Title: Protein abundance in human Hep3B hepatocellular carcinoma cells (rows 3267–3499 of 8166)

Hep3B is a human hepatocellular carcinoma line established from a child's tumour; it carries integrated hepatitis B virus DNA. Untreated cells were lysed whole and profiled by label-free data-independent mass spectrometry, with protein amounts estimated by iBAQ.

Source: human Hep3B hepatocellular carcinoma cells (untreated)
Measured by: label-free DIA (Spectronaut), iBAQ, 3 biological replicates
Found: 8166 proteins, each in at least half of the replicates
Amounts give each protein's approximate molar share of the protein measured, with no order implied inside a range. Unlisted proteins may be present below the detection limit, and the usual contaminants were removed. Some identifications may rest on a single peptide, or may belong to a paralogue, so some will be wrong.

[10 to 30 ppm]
Gene	Protein name
AATF	Protein AATF
ABCB10	ATP-binding cassette sub-family B member 10, mitochondrial
ACSS2	Acetyl-coenzyme A synthetase, cytoplasmic
AGO2	Protein argonaute-2
AHR	Aryl hydrocarbon receptor
AKAP17A	A-kinase anchor protein 17A
ANKHD1	Ankyrin repeat and KH domain-containing protein 1
AP1G2	AP-1 complex subunit gamma-like 2
AP3S2	AP-3 complex subunit sigma-2
APIP	Methylthioribulose-1-phosphate dehydratase
ARL6IP4	ADP-ribosylation factor-like protein 6-interacting protein 4
ARMC10	Armadillo repeat-containing protein 10
ARPIN	Arpin
AS3MT	Arsenite methyltransferase
ASF1A	Histone chaperone ASF1A
ASH2L	Set1/Ash2 histone methyltransferase complex subunit ASH2
ATG4B	Cysteine protease ATG4B
ATG7	Ubiquitin-like modifier-activating enzyme ATG7
BCL2L13	Bcl-2-like protein 13
BET1	BET1 homolog
BLOC1S4	Biogenesis of lysosome-related organelles complex 1 subunit 4
BPNT2	Golgi-resident adenosine 3',5'-bisphosphate 3'-phosphatase
C1orf52	UPF0690 protein C1orf52
C2orf49	Ashwin
C6orf132	Uncharacterized protein C6orf132
CARMIL1	F-actin-uncapping protein LRRC16A
CC2D1B	Coiled-coil and C2 domain-containing protein 1B
CCN1	CCN family member 1
CCNB2	G2/mitotic-specific cyclin-B2
CD46	Membrane cofactor protein
CDC26	Anaphase-promoting complex subunit CDC26
CDH2	Cadherin-2
CDH6	Cadherin-6
CEP43	Centrosomal protein 43
CHD8	Chromodomain-helicase-DNA-binding protein 8
CHEK2	Serine/threonine-protein kinase Chk2
CLIP1	CAP-Gly domain-containing linker protein 1
CLPTM1L	Lipid scramblase CLPTM1L
COPS7A	COP9 signalosome complex subunit 7a
COX17	Cytochrome c oxidase copper chaperone
COX19	Cytochrome c oxidase assembly protein COX19
CPSF2	Cleavage and polyadenylation specificity factor subunit 2
CRAT	Carnitine O-acetyltransferase
CUL2	Cullin-2
CWF19L1	CWF19-like protein 1
DCTN6	Dynactin subunit 6
DDX28	Probable ATP-dependent RNA helicase DDX28
DDX50	ATP-dependent RNA helicase DDX50
DHX37	Probable ATP-dependent RNA helicase DHX37
DIPK2A	Divergent protein kinase domain 2A
DMAP1	DNA methyltransferase 1-associated protein 1
DNMT3A	DNA (cytosine-5)-methyltransferase 3A
DNTTIP2	Deoxynucleotidyltransferase terminal-interacting protein 2
DTD1	D-aminoacyl-tRNA deacylase 1
DYNLT1	Dynein light chain Tctex-type 1
EARS2	Nondiscriminating glutamyl-tRNA synthetase EARS2, mitochondrial
EIF2S3B	Eukaryotic translation initiation factor 2 subunit 3B
ELOVL5	Very long chain fatty acid elongase 5
EMC6	ER membrane protein complex subunit 6
EMC8	ER membrane protein complex subunit 8
EPS8L3	Epidermal growth factor receptor kinase substrate 8-like protein 3
ERGIC3	Endoplasmic reticulum-Golgi intermediate compartment protein 3
ESYT2	Extended synaptotagmin-2
FAM20B	Glycosaminoglycan xylosylkinase
FAM3C	Protein FAM3C
FAM83D	Protein FAM83D
FOXRED1	FAD-dependent oxidoreductase domain-containing protein 1
FUCA2	Plasma alpha-L-fucosidase
FXN	Frataxin, mitochondrial
GLYR1	Cytokine-like nuclear factor N-PAC
GNL2	Nucleolar GTP-binding protein 2
GOLGA2	Golgin subfamily A member 2
GOLGB1	Golgin subfamily B member 1
GPAA1	GPI-anchor transamidase component GPAA1
GPR108	Protein GPR108
GPT2	Alanine aminotransferase 2
GRB7	Growth factor receptor-bound protein 7
GTF3C3	General transcription factor 3C polypeptide 3
GTPBP10	GTP-binding protein 10
GUF1	Translation factor GUF1, mitochondrial
HIGD2A	HIG1 domain family member 2A, mitochondrial
HMG20A	High mobility group protein 20A
HOMER3	Homer protein homolog 3
HSD17B8	(3R)-3-hydroxyacyl-CoA dehydrogenase
HSPA13	Heat shock 70 kDa protein 13
HSPB8	Heat shock protein beta-8
IGF2	Insulin-like growth factor 2
IKBKG	NF-kappa-B essential modulator
IL1RAP	Interleukin-1 receptor accessory protein
INIP	SOSS complex subunit C
JUNB	Transcription factor JunB
KCTD5	BTB/POZ domain-containing protein KCTD5
KIF4A	Chromosome-associated kinesin KIF4A
KIFBP	KIF-binding protein
KRI1	Protein KRI1 homolog
KTI12	Protein KTI12 homolog
LIMS1	LIM and senescent cell antigen-like-containing domain protein 1
LPGAT1	Acyl-CoA:lysophosphatidylglycerol acyltransferase 1
LRWD1	Leucine-rich repeat and WD repeat-containing protein 1
MAGEA6	Melanoma-associated antigen 6
MAGOH	Protein mago nashi homolog
MAN2B1	Lysosomal alpha-mannosidase
MAP2K6	Dual specificity mitogen-activated protein kinase kinase 6
MAPKAPK2	MAP kinase-activated protein kinase 2
MARS2	Methionine--tRNA ligase, mitochondrial
MGAT2	Alpha-1,6-mannosyl-glycoprotein 2-beta-N-acetylglucosaminyltransferase
MINPP1	Multiple inositol polyphosphate phosphatase 1
MKI67	Proliferation marker protein Ki-67
MMGT1	ER membrane protein complex subunit 5
MRPL30	Large ribosomal subunit protein uL30m
MRPS31	Small ribosomal subunit protein mS31
MRPS5	Small ribosomal subunit protein uS5m
MTARC2	Mitochondrial amidoxime reducing component 2
MVB12A	Multivesicular body subunit 12A
NAGLU	Alpha-N-acetylglucosaminidase
NDC80	Kinetochore protein NDC80 homolog
NDUFAF1	Complex I intermediate-associated protein 30, mitochondrial
NDUFS4	NADH dehydrogenase [ubiquinone] iron-sulfur protein 4, mitochondrial
NEDD4L	E3 ubiquitin-protein ligase NEDD4-like
NGEF	Ephexin-1
NMRAL1	NmrA-like family domain-containing protein 1
NOC3L	Nucleolar complex protein 3 homolog
NQO2	Ribosyldihydronicotinamide dehydrogenase [quinone]
NSL1	Kinetochore-associated protein NSL1 homolog
OCRL	Inositol polyphosphate 5-phosphatase OCRL
OGFOD1	Prolyl 3-hydroxylase OGFOD1
OPA3	Optic atrophy 3 protein
ORC2	Origin recognition complex subunit 2
OSBPL8	Oxysterol-binding protein-related protein 8
OSGEP	tRNA N6-adenosine threonylcarbamoyltransferase
P3H1	Prolyl 3-hydroxylase 1
P4HA2	Prolyl 4-hydroxylase subunit alpha-2
PANK4	4'-phosphopantetheine phosphatase
PARN	Poly(A)-specific ribonuclease PARN
PBK	Lymphokine-activated killer T-cell-originated protein kinase
PBX2	Pre-B-cell leukemia transcription factor 2
PCBP4	Poly(rC)-binding protein 4
PDCL	Phosducin-like protein
PHAX	Phosphorylated adapter RNA export protein
PHC2	Polyhomeotic-like protein 2
PITRM1	Presequence protease, mitochondrial
PLCB3	1-phosphatidylinositol 4,5-bisphosphate phosphodiesterase beta-3
POGZ	Pogo transposable element with ZNF domain
POLB	DNA polymerase beta
POLR1A	DNA-directed RNA polymerase I subunit RPA1
POLR2J	DNA-directed RNA polymerase II subunit RPB11-a
POLRMT	DNA-directed RNA polymerase, mitochondrial
POM121C	Nuclear envelope pore membrane protein POM 121C
POTEF	POTE ankyrin domain family member F
PPAN	Suppressor of SWI4 1 homolog
PPFIBP1	Liprin-beta-1
PPP4R1	Serine/threonine-protein phosphatase 4 regulatory subunit 1
PPP4R2	Serine/threonine-protein phosphatase 4 regulatory subunit 2
PRIM2	DNA primase large subunit
PSME3IP1	PSME3-interacting protein
PSMG4	Proteasome assembly chaperone 4
PTCD3	Small ribosomal subunit protein mS39
PTK7	Inactive tyrosine-protein kinase 7
PTPMT1	Phosphatidylglycerophosphatase and protein-tyrosine phosphatase 1
PTPRF	Receptor-type tyrosine-protein phosphatase F
QRSL1	Glutamyl-tRNA(Gln) amidotransferase subunit A, mitochondrial
RAB27A	Ras-related protein Rab-27A
RAB3B	Ras-related protein Rab-3B
RAMAC	RNA guanine-N7 methyltransferase activating subunit
RBM28	RNA-binding protein 28
RBM38	RNA-binding protein 38
RBM7	RNA-binding protein 7
RBMS1	RNA-binding motif, single-stranded-interacting protein 1
RCL1	RNA 3'-terminal phosphate cyclase-like protein
REXO4	RNA exonuclease 4
RFWD3	E3 ubiquitin-protein ligase RFWD3
RIMOC1	RAB7A-interacting MON1-CCZ1 complex subunit 1
RIPK1	Receptor-interacting serine/threonine-protein kinase 1
RNASEH2A	Ribonuclease H2 subunit A
RPRD2	Regulation of nuclear pre-mRNA domain-containing protein 2
RPS6KB1	Ribosomal protein S6 kinase beta-1
RRP36	Ribosomal RNA processing protein 36 homolog
RRP7A	Ribosomal RNA-processing protein 7 homolog A
RRP8	Ribosomal RNA-processing protein 8
SDHAF2	Succinate dehydrogenase assembly factor 2, mitochondrial
SFXN3	Sideroflexin-3
SH3KBP1	SH3 domain-containing kinase-binding protein 1
SHC1	SHC-transforming protein 1
SLBP	Histone RNA hairpin-binding protein
SLC12A2	Solute carrier family 12 member 2
SLC16A1	Monocarboxylate transporter 1
SMARCD1	SWI/SNF-related matrix-associated actin-dependent regulator of chromatin subfamily D member 1
SMARCD2	SWI/SNF-related matrix-associated actin-dependent regulator of chromatin subfamily D member 2
SMCHD1	Structural maintenance of chromosomes flexible hinge domain-containing protein 1
SMIM12	Small integral membrane protein 12
SMPD4	Sphingomyelin phosphodiesterase 4
STBD1	Starch-binding domain-containing protein 1
STK17A	Serine/threonine-protein kinase 17A
STK4	Serine/threonine-protein kinase 4
STRN4	Striatin-4
STX12	Syntaxin-12
SULT1C4	Sulfotransferase 1C4
SUN1	SUN domain-containing protein 1
SUPV3L1	ATP-dependent RNA helicase SUPV3L1, mitochondrial
SYF2	Pre-mRNA-splicing factor SYF2
TACC1	Transforming acidic coiled-coil-containing protein 1
TBC1D17	TBC1 domain family member 17
TEX264	Testis-expressed protein 264
TEX36	Testis-expressed protein 36
TMEM115	Transmembrane protein 115
TMEM167A	Protein kish-A
TMEM209	Transmembrane protein 209
TMX3	Protein disulfide-isomerase TMX3
TRAPPC5	Trafficking protein particle complex subunit 5
TRIM71	E3 ubiquitin-protein ligase TRIM71
TUBA4A	Tubulin alpha-4A chain
TUBGCP2	Gamma-tubulin complex component 2
TXLNG	Gamma-taxilin
UBQLN4	Ubiquilin-4
UBR4	E3 ubiquitin-protein ligase UBR4
UHRF1	E3 ubiquitin-protein ligase UHRF1
UNG	Uracil-DNA glycosylase
USP15	Ubiquitin carboxyl-terminal hydrolase 15
USP47	Ubiquitin carboxyl-terminal hydrolase 47
UTP15	U3 small nucleolar RNA-associated protein 15 homolog
UTP25	U3 small nucleolar RNA-associated protein 25 homolog
VAMP7	Vesicle-associated membrane protein 7
VPS18	Vacuolar protein sorting-associated protein 18 homolog
VPS25	Vacuolar protein-sorting-associated protein 25
VPS45	Vacuolar protein sorting-associated protein 45
VPS72	Vacuolar protein sorting-associated protein 72 homolog
WDR26	WD repeat-containing protein 26
WDR36	WD repeat-containing protein 36
WDR70	WD repeat-containing protein 70
WRNIP1	ATPase WRNIP1
YTHDF1	YTH domain-containing family protein 1
YY1	Transcriptional repressor protein YY1
ZFYVE16	Zinc finger FYVE domain-containing protein 16